**At5g02890 – HXXXD-type acyl-transferase family protein, Arabidopsis thaliana**

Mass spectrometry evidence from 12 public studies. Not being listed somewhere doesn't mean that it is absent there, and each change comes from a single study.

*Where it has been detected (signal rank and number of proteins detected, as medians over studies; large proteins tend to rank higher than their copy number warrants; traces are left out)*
* leaf epidermis; rank 1000 of 3700 (1 study)
* leaf epidermis (Arabidopsis thaliana with Fusarium graminearum); rank 1200 of 3600 (1 study)
* seedling; rank 2800 of 5400 (4 studies, 580 to 4100)
* root; rank 4100 of 7800 (2 studies, 3700 to 4400)

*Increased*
* 24 h white light vs 0 h (etiolated) [whole seedlings of Arabidopsis thaliana Col-0 grown 3 days in the dark]: 2.1-fold (n=3)
* 48 h white light vs 0 h (etiolated) [whole seedlings of Arabidopsis thaliana Col-0 grown 3 days in the dark]: 2.3-fold (n=3)
* 72 h white light vs 0 h (etiolated) [whole seedlings of Arabidopsis thaliana Col-0 grown 3 days in the dark]: 2-fold (n=3)

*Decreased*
* carbon starvation vs control with carbon, in atg5 knockout [Arabidopsis thaliana plants]: 9.4-fold (n=4)
* carbon starvation vs control with carbon, in atg7 knockout [Arabidopsis thaliana plants]: 2.7-fold (n=4)
* nitrogen starvation vs control with nitrogen, in atg7 knockout [Arabidopsis thaliana plants]: 1.8-fold (n=4)
* carbon starvation vs control with carbon, in atg8 nine-gene mutant [Arabidopsis thaliana plants]: 1.9-fold (n=4)

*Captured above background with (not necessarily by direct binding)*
* GBPL3-TurboID-3HA pull-down vs wild-type control pull-down [streptavidin pull-downs from biotin-treated 7-day-old Arabidopsis thaliana seedlings]: quantified only in GBPL3 bait (n=2)
* PININ-TurboID vs TurboID-YFP control [streptavidin pull-downs from 10-day-old Arabidopsis thaliana seedlings]: 3-fold (n=3)
* TurboID-YFP-LTI6b pull-down vs untagged rhm1-1 background [streptavidin pull-downs from biotin-treated rhm1-1 mutant seedlings expressing TurboID-YFP-LTI6b vs streptavidin pull-downs from biotin-treated rhm1-1 mutant seedlings without TurboID construct]: 69-fold (n=3)